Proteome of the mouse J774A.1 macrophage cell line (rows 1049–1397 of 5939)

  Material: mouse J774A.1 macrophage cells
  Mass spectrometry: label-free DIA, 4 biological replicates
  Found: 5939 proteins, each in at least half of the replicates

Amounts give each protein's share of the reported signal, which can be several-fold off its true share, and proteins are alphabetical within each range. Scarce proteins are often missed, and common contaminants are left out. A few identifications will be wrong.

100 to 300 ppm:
  Acetoacetyl-CoA synthetase (Aacs)
  ATP-binding cassette sub-family E member 1 (Abce1)
  Cytosolic acyl coenzyme A thioester hydrolase (Acot7)
  Aminoacyl tRNA synthase complex-interacting multifunctional protein 2 (Aimp2)
  AH receptor-interacting protein (Aip)
  A-kinase anchor protein 8 (Akap8)
  Delta-1-pyrroline-5-carboxylate synthase (Aldh18a1)
  AP-1 complex subunit beta-1 (Ap1b1/Ap2b1)
  Amyloid beta A4 precursor protein-binding family B member 1-interacting protein (Apbb1ip)
  MICOS complex subunit Mic27 (Apool)
  Rho guanine nucleotide exchange factor 1 (Arhgef1)
  cAMP-regulated phosphoprotein 19 (Arpp19)
  Copper transport protein ATOX1 (Atox1)
  V-type proton ATPase subunit d 1 (Atp6v0d1)
  V-type proton ATPase subunit C 1 (Atp6v1c1)
  B-cell receptor-associated protein 31 (Bcap31)
  Branched-chain-amino-acid aminotransferase, mitochondrial (Bcat2)
  Multifunctional protein CAD (Cad)
  Core-binding factor subunit beta (Cbfb)
  Chromobox protein homolog 1 (Cbx1)
  Chromobox protein homolog 5 (Cbx5)
  CUGBP Elav-like family member 1 (Celf1)
  Properdin (Cfp)
  Coiled-coil-helix-coiled-coil-helix domain-containing protein 2 (Chchd2)
  Calcium homeostasis endoplasmic reticulum protein (Cherp)
  Collectin-12 (Colec12)
  Coatomer subunit gamma-1 (Copg1)
  Tyrosine-protein kinase CSK (Csk)
  Cystatin-C (Cst3)
  Cystatin-B (Cstb)
  Cytochrome b5 (Cyb5a)
  Dynactin subunit 2 (Dctn2)
  Protein DDI1 homolog 2 (Ddi2)
  Probable ATP-dependent RNA helicase DDX17 (Ddx17)
  ATP-dependent RNA helicase DDX24 (Ddx24)
  Derlin-1 (Derl1)
  DnaJ homolog subfamily A member 1 (Dnaja1)
  Mitochondrial import inner membrane translocase subunit TIM14 (Dnajc19)
  DnaJ homolog subfamily C member 7 (Dnajc7)
  Deoxyribonuclease-2-alpha (Dnase2)
  Zinc finger protein ubi-d4 (Dpf2)
  Cytoplasmic dynein 1 light intermediate chain 1 (Dync1li1)
  Eukaryotic translation initiation factor 2A (Eif2a)
  Eukaryotic translation initiation factor 3 subunit F (Eif3f)
  Eukaryotic translation initiation factor 5 (Eif5)
  Eukaryotic translation initiation factor 5B (Eif5b)
  ER membrane protein complex subunit 8 (Emc8)
  Phenylalanine--tRNA ligase alpha subunit (Farsa)
  Four and a half LIM domains protein 3 (Fhl3)
  RNA-binding protein FXR1 (Fxr1)
  N-acetylgalactosaminyltransferase 7 (Galnt7)
  Lysosomal acid glucosylceramidase (Gba1)
  GRIP and coiled-coil domain-containing protein 1 (Gcc1)
  Elongation factor G, mitochondrial (Gfm1)
  Lactoylglutathione lyase (Glo1)
  Glia maturation factor gamma (Gmfg)
  Guanine nucleotide-binding protein G(I)/G(S)/G(T) subunit beta-1 (Gnb1)
  Glutamate-rich WD repeat-containing protein 1 (Grwd1)
  Gasdermin-D (Gsdmd)
  Eukaryotic peptide chain release factor GTP-binding subunit ERF3B (Gspt2/Gspt1)
  Glutathione S-transferase Mu 1 (Gstm1)
  Beta-hexosaminidase subunit beta (Hexb)
  Hydroxymethylglutaryl-CoA synthase, cytoplasmic (Hmgcs1)
  High mobility group nucleosome-binding domain-containing protein 5 (Hmgn5)
  Heme oxygenase 2 (Hmox2)
  Immunoglobulin superfamily member 8 (Igsf8)
  Protein Red (Ik)
  U3 small nucleolar ribonucleoprotein protein IMP4 (Imp4)
  Importin-9 (Ipo9)
  BTB/POZ domain-containing protein KCTD12 (Kctd12)
  LIM domain and actin-binding protein 1 (Lima1)
  Lamin-B2 (Lmnb2)
  U6 snRNA-associated Sm-like protein LSm6 (Lsm6)
  U6 snRNA-associated Sm-like protein LSm8 (Lsm8)
  Cell growth-regulating nucleolar protein (Lyar)
  Mitotic spindle assembly checkpoint protein MAD2A (Mad2l1)
  Dual specificity mitogen-activated protein kinase kinase 1 (Map2k1)
  Methionine aminopeptidase 1 (Metap1)
  Microfibrillar-associated protein 1A (Mfap1a/Mfap1b)
  MICOS complex subunit MIC13 (Micos13)
  MOB kinase activator 1B (Mob1b/Mob1a)
  Large ribosomal subunit protein uL15m (Mrpl15)
  Large ribosomal subunit protein uL23m (Mrpl23)
  Large ribosomal subunit protein mL38 (Mrpl38)
  Large ribosomal subunit protein mL62 (Mrpl58)
  Small ribosomal subunit protein mS23 (Mrps23)
  Small ribosomal subunit protein bS1m (Mrps28)
  Small ribosomal subunit protein uS5m (Mrps5)
  Small ribosomal subunit protein bS6m (Mrps6)
  S-methyl-5'-thioadenosine phosphorylase (Mtap)
  N-alpha-acetyltransferase 50 (Naa50)
  Alpha-N-acetylgalactosaminidase (Naga)
  Nck-associated protein 1-like (Nckap1l)
  NADH dehydrogenase [ubiquinone] 1 alpha subcomplex subunit 10, mitochondrial (Ndufa10)
  NADH dehydrogenase [ubiquinone] 1 alpha subcomplex subunit 13 (Ndufa13)
  NADH dehydrogenase [ubiquinone] 1 alpha subcomplex subunit 6 (Ndufa6)
  NADH dehydrogenase [ubiquinone] 1 alpha subcomplex subunit 8 (Ndufa8)
  NADH dehydrogenase [ubiquinone] flavoprotein 1, mitochondrial (Ndufv1)
  NmrA-like family domain-containing protein 1 (Nmral1)
  Nucleolar protein 58 (Nop58)
  Nuclear pore complex protein Nup50 (Nup50)
  Nuclear RNA export factor 1 (Nxf1)
  OCIA domain-containing protein 1 (Ociad1)
  Polyadenylate-binding protein 2 (Pabpn1)
  Protein kinase C and casein kinase substrate in neurons protein 2 (Pacsin2)
  Bifunctional phosphoribosylaminoimidazole carboxylase/phosphoribosylaminoimidazole succinocarboxamide synthetase (Paics)
  PEST proteolytic signal-containing nuclear protein (Pcnp)
  Protein RRP5 homolog (Pdcd11)
  Xaa-Pro dipeptidase (Pepd)
  Prefoldin subunit 2 (Pfdn2)
  Peptidyl-prolyl cis-trans isomerase NIMA-interacting 1 (Pin1)
  Perilipin-3 (Plin3)
  Protein phosphatase 1G (Ppm1g)
  Serine/threonine-protein phosphatase PP1-beta catalytic subunit (Ppp1cb)
  Prolyl endopeptidase (Prep)
  Protein arginine N-methyltransferase 1 (Prmt1)
  Pre-mRNA-processing factor 6 (Prpf6)
  26S proteasome non-ATPase regulatory subunit 14 (Psmd14)
  26S proteasome non-ATPase regulatory subunit 2 (Psmd2)
  Replication factor C subunit 3 (Rfc3)
  E3 ubiquitin-protein ligase RNF114 (Rnf114)
  RRP12-like protein (Rrp12)
  Sorting and assembly machinery component 50 homolog (Samm50)
  Secretory carrier-associated membrane protein 3 (Scamp3)
  Signal peptidase complex catalytic subunit SEC11C (Sec11c)
  Protein transport protein Sec23B (Sec23b)
  Protein transport protein Sec61 subunit alpha isoform 1 (Sec61a1/Sec61a2)
  Translocation protein SEC62 (Sec62)
  SH3 domain-binding glutamic acid-rich-like protein 3 (Sh3bgrl3)
  Glucose-6-phosphate exchanger SLC37A2 (Slc37a2)
  Large neutral amino acids transporter small subunit 2 (Slc7a8)
  SWI/SNF-related matrix-associated actin-dependent regulator of chromatin subfamily A member 4 (Smarca4)
  SWI/SNF-related matrix-associated actin-dependent regulator of chromatin subfamily D member 2 (Smarcd2)
  Structural maintenance of chromosomes protein 4 (Smc4)
  Acid sphingomyelinase-like phosphodiesterase 3b (Smpdl3b)
  Sorting nexin-1 (Snx1)
  Sorting nexin-12 (Snx12)
  Sequestosome-1 (Sqstm1)
  Stomatin-like protein 2, mitochondrial (Stoml2)
  Transcription elongation factor SPT5 (Supt5h)
  Surfeit locus protein 6 (Surf6)
  Switch-associated protein 70 (Swap70)
  Tubulin-specific chaperone A (Tbca)
  Transcription elongation regulator 1 (Tcerg1)
  Testin (Tes)
  Mitochondrial import inner membrane translocase subunit TIM44 (Timm44)
  Transmembrane 9 superfamily member 2 (Tm9sf2)
  Transmembrane 9 superfamily member 3 (Tm9sf3)
  Transmembrane 9 superfamily member 4 (Tm9sf4)
  Transmembrane protein 106A (Tmem106a)
  Voltage-gated monoatomic cation channel TMEM109 (Tmem109)
  Transmembrane protein 33 (Tmem33)
  Tropomyosin alpha-4 chain (Tpm4)
  Pre-rRNA-processing protein TSR1 homolog (Tsr1)
  Twinfilin-1 (Twf1)
  Thioredoxin domain-containing protein 12 (Txndc12)
  Ubiquitin-like protein 5 (Ubl5)
  Something about silencing protein 10 (Utp3)
  Proto-oncogene vav (Vav1)
  Serine/threonine-protein kinase VRK1 (Vrk1)
  Tryptophan--tRNA ligase, cytoplasmic (Wars1)
  ATP-dependent zinc metalloprotease YME1L1 (Yme1l1)
  BUB3-interacting and GLEBS motif-containing protein ZNF207 (Znf207)
  Zyxin (Zyx)

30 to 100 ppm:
  Aladin (Aaas)
  ATP-binding cassette sub-family F member 2 (Abcf2)
  Acyl-coenzyme A thioesterase 2, mitochondrial (Acot2)
  Lysophosphatidic acid phosphatase type 6 (Acp6)
  Long-chain-fatty-acid--CoA ligase 1 (Acsl1)
  Long-chain-fatty-acid--CoA ligase 5 (Acsl5)
  Disintegrin and metalloproteinase domain-containing protein 17 (Adam17)
  Adenylosuccinate lyase (Adsl)
  Adipocyte plasma membrane-associated protein (Apmap)
  Apolipoprotein B receptor (Apobr)
  MICOS complex subunit Mic26 (Apoo)
  Rho GTPase-activating protein 17 (Arhgap17)
  Actin-related protein 2/3 complex subunit 5-like protein (Arpc5l)
  Acid ceramidase (Asah1)
  Argininosuccinate synthase (Ass1)
  Outer mitochondrial transmembrane helix translocase (Atad1)
  Cyclic AMP-dependent transcription factor ATF-1 (Atf1/Creb1)
  Ubiquitin-like modifier-activating enzyme ATG7 (Atg7)
  V-type proton ATPase 116 kDa subunit a 1 (Atp6v0a1)
  Tyrosine-protein kinase BAZ1B (Baz1b)
  eIF5-mimic protein 1 (Bzw2)
  Cullin-associated NEDD8-dissociated protein 1 (Cand1)
  Calpain small subunit 1 (Capns1)
  Caspase-8 (Casp8)
  Cell division cycle and apoptosis regulator protein 1 (Ccar1)
  PAT complex subunit CCDC47 (Ccdc47)
  Charged multivesicular body protein 2a (Chmp2a)
  Cyclin-dependent kinases regulatory subunit 1 (Cks1b)
  C-type lectin domain family 10 member A (Clec10a)
  COX assembly mitochondrial protein 2 homolog (Cmc2)
  Protein canopy homolog 3 (Cnpy3)
  Cytochrome c oxidase assembly factor 3 homolog, mitochondrial (Coa3)
  Coatomer subunit beta (Copb1)
  Coronin-1B (Coro1b)
  Coronin-7 (Coro7)
  Cysteine and glycine-rich protein 1 (Csrp1)
  C-terminal-binding protein 2 (Ctbp2)
  Beta-catenin-like protein 1 (Ctnnbl1)
  Catenin delta-1 (Ctnnd1)
  Cytoplasmic FMR1-interacting protein 1 (Cyfip1)
  Drebrin-like protein (Dbnl)
  Lipoamide acyltransferase component of branched-chain alpha-keto acid dehydrogenase complex, mitochondrial (Dbt)
  m7GpppX diphosphatase (Dcps)
  ATP-dependent RNA helicase DDX54 (Ddx54)
  Dehydrogenase/reductase SDR family member 1 (Dhrs1)
  Deoxynucleotidyltransferase terminal-interacting protein 2 (Dnttip2)
  Dedicator of cytokinesis protein 2 (Dock2)
  Docking protein 2 (Dok2)
  Developmentally-regulated GTP-binding protein 1 (Drg1)
  Enoyl-CoA hydratase, mitochondrial (Echs1)
  ER membrane protein complex subunit 1 (Emc1)
  Exosome complex component MTR3 (Exosc6)
  Serine protease FAM111A (Fam111a)
  Protein FAM162A (Fam162a)
  Protein FAM3C (Fam3c)
  Fatty acyl-CoA reductase 1 (Far1)
  Formin-binding protein 1 (Fnbp1)
  Ras GTPase-activating protein-binding protein 2 (G3bp2)
  Transcriptional repressor p66-beta (Gatad2b)
  Beta-galactosidase (Glb1)
  Glutaredoxin-1 (Glrx)
  Guanine nucleotide-binding protein G(q) subunit alpha (Gnaq)
  Hepatoma-derived growth factor-related protein 2 (Hdgfl2)
  Lymphocyte-specific helicase (Hells)
  Hexokinase-3 (Hk3)
  Heme oxygenase 1 (Hmox1)
  Heterogeneous nuclear ribonucleoprotein H2 (Hnrnph2)
  Heterogeneous nuclear ribonucleoprotein L-like (Hnrnpll)
  Isoleucine--tRNA ligase, mitochondrial (Iars2)
  U3 small nucleolar ribonucleoprotein protein IMP3 (Imp3)
  Inverted formin-2 (Inf2)
  Interferon regulatory factor 2-binding protein 2 (Irf2bp2)
  Integrin alpha-5 (Itga5)
  Isovaleryl-CoA dehydrogenase, mitochondrial (Ivd)
  Jupiter microtubule associated homolog 1 (Jpt1)
  Kinesin-1 heavy chain (Kif5b)
  La-related protein 1 (Larp1)
  Vesicular integral-membrane protein VIP36 (Lman2)
  Leucyl-cystinyl aminopeptidase (Lnpep)
  Methionine--tRNA ligase, cytoplasmic (Mars1)
  Mini-chromosome maintenance complex-binding protein (Mcmbp)
  Malectin (Mlec)
  Methylmalonyl-CoA mutase, mitochondrial (Mmut)
  55 kDa erythrocyte membrane protein (Mpp1)
  3-mercaptopyruvate sulfurtransferase (Mpst)
  Methylthioribose-1-phosphate isomerase (Mri1)
  Large ribosomal subunit protein uL24m (Mrpl24)
  Large ribosomal subunit protein mL43 (Mrpl43)
  Small ribosomal subunit protein uS14m (Mrps14)
  Small ribosomal subunit protein bS16m (Mrps16)
  Small ribosomal subunit protein mS22 (Mrps22)
  Diphosphomevalonate decarboxylase (Mvd)
  MYG1 exonuclease (Myg1)
  Unconventional myosin-Ie (Myo1e)
  N-alpha-acetyltransferase 10 (Naa10)
  N-alpha-acetyltransferase 11 (Naa11/Naa10)
  N-acetylneuraminate-9-phosphate synthase (Nans)
  Alpha-soluble NSF attachment protein (Napa)
  NADH dehydrogenase [ubiquinone] 1 beta subcomplex subunit 4 (Ndufb4)
  NADH dehydrogenase [ubiquinone] iron-sulfur protein 7, mitochondrial (Ndufs7)
  NADH dehydrogenase [ubiquinone] iron-sulfur protein 8, mitochondrial (Ndufs8)
  Adaptin ear-binding coat-associated protein 1 (Necap1)
  Sialidase-1 (Neu1)
  Protein NipSnap homolog 1 (Nipsnap1)
  BOS complex subunit NOMO1 (Nomo1)
  Ribosome biogenesis protein NSA2 homolog (Nsa2)
  Sterol-4-alpha-carboxylate 3-dehydrogenase, decarboxylating (Nsdhl)
  RNA cytosine C(5)-methyltransferase NSUN2 (Nsun2)
  NudC domain-containing protein 2 (Nudcd2)
  Nuclear pore complex protein Nup214 (Nup214)
  Nuclear pore complex protein Nup98-Nup96 (Nup98)
  Nuclear transport factor 2 (Nutf2)
  Oligosaccharyltransferase complex subunit OSTC (Ostc)
  Prolyl 4-hydroxylase subunit alpha-1 (P4ha1)
  Protein PALS2 (Pals2)
  Mitochondrial import inner membrane translocase subunit TIM16 (Pam16)
  28 kDa heat- and acid-stable phosphoprotein (Pdap1)
  Phosphoribosylformylglycinamidine synthase (Pfas)
  Serine/threonine-protein phosphatase PGAM5, mitochondrial (Pgam5)
  Glycerol-3-phosphate phosphatase (Pgp)
  Phosphatidylinositol-binding clathrin assembly protein (Picalm)
  GPI-anchor transamidase component PIGS (Pigs)
  Phosphatidylinositol 5-phosphate 4-kinase type-2 alpha (Pip4k2a)
  Pleckstrin (Plek)
  Pyridoxal phosphate homeostasis protein (Plpbp)
  Mitochondrial-processing peptidase subunit alpha (Pmpca)
  Purine nucleoside phosphorylase (Pnp)
  Polyribonucleotide nucleotidyltransferase 1, mitochondrial (Pnpt1)
  Protein O-glucosyltransferase 2 (Poglut2)
  Polymerase delta-interacting protein 3 (Poldip3)
  DNA-directed RNA polymerase II subunit RPB3 (Polr2c)
  Suppressor of SWI4 1 homolog (Ppan)
  Peptidyl-prolyl cis-trans isomerase E (Ppie)
  Serine/threonine-protein phosphatase 2A 55 kDa regulatory subunit B alpha isoform (Ppp2r2a)
  Guanine nucleotide-exchange factor SEC12 (Preb)
  cAMP-dependent protein kinase catalytic subunit alpha (Prkaca/Prkacb)
  U4/U6 small nuclear ribonucleoprotein Prp3 (Prpf3)
  U4/U6 small nuclear ribonucleoprotein Prp31 (Prpf31)
  Pre-mRNA-processing factor 40 homolog A (Prpf40a)
  Proteasome subunit alpha type-3 (Psma3)
  Receptor-type tyrosine-protein phosphatase alpha (Ptpra)
  Transcriptional regulator protein Pur-beta (Purb)
  Uncharacterized protein C11orf98 homolog (Q9D937)
  Ras-related protein Rab-21 (Rab21)
  Ras-related protein Rab-35 (Rab35)
  Double-strand-break repair protein rad21 homolog (Rad21)
  E3 SUMO-protein ligase RanBP2 (Ranbp2)
  Ribonucleoprotein PTB-binding 1 (Raver1)
  RNA-binding protein 28 (Rbm28)
  Receptor expression-enhancing protein 5 (Reep5)
  Replication protein A 32 kDa subunit (Rpa2)
  Ribosome production factor 1 (Rpf1)
  Large ribosomal subunit protein uL30-like 1 (Rpl7l1)
  Regulation of nuclear pre-mRNA domain-containing protein 1B (Rprd1b)
  Ribonucleoside-diphosphate reductase large subunit (Rrm1)
  Ribosomal RNA processing protein 1 homolog B (Rrp1b)
  Ribosomal RNA-processing protein 8 (Rrp8)
  U3 small nucleolar RNA-interacting protein 2 (Rrp9)
  Ras suppressor protein 1 (Rsu1)
  Reticulon-3 (Rtn3)
  SUMO-activating enzyme subunit 1 (Sae1)
  Secretory carrier-associated membrane protein 2 (Scamp2)
  Sideroflexin-3 (Sfxn3)
  Solute carrier family 15 member 3 (Slc15a3)
  Structural maintenance of chromosomes protein 2 (Smc2)
  Structural maintenance of chromosomes flexible hinge domain-containing protein 1 (Smchd1)
  Sorting nexin-6 (Snx6)
  FACT complex subunit SSRP1 (Ssrp1)
  TBC1 domain family member 8B (Tbc1d8b)
  Tubulin-folding cofactor B (Tbcb)
  Nucleolysin TIAR (Tial1)
  Lamina-associated polypeptide 2, isoforms alpha/zeta (Tmpo)
  Transformer-2 protein homolog alpha (Tra2a)
  CCA tRNA nucleotidyltransferase 1, mitochondrial (Trnt1)
  Ubiquitin-associated protein 2-like (Ubap2l)
  Uridine 5'-monophosphate synthase (Umps)
  Vacuolar ATPase assembly protein VMA22 (Vma22)
  Intermembrane lipid transfer protein VPS13C (Vps13c)
  Vacuolar protein sorting-associated protein 29 (Vps29)
  Actin nucleation-promoting factor WAS (Was)
  WW domain-binding protein 11 (Wbp11)
  WD repeat-containing protein 18 (Wdr18)
  WD repeat-containing protein 46 (Wdr46)
  Pre-mRNA-splicing factor SYF1 (Xab2)
  Xaa-Pro aminopeptidase 1 (Xpnpep1)